Canis lupus H2AC7 Histone H2A [A0A5F4CIE3]

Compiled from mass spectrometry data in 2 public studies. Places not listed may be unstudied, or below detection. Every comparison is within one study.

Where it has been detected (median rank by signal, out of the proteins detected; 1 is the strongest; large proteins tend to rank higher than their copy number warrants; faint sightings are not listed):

  MDCK cells (Canis lupus familiaris with Influenza A virus)	no. 260 of 1300 (1 study)
  SI-6 cells (Canis lupus familiaris with Influenza A virus)	no. 270 of 1300 (1 study)

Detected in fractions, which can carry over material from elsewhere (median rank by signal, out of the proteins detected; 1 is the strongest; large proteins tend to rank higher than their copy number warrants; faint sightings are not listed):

  cerebrospinal fluid, SEC fraction 4	no. 330 of 1100 (1 study)

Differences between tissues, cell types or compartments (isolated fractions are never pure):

  SEC fraction 3 vs SEC fraction 5, in pooled cerebrospinal fluid from dogs: 7.6x higher (n=3)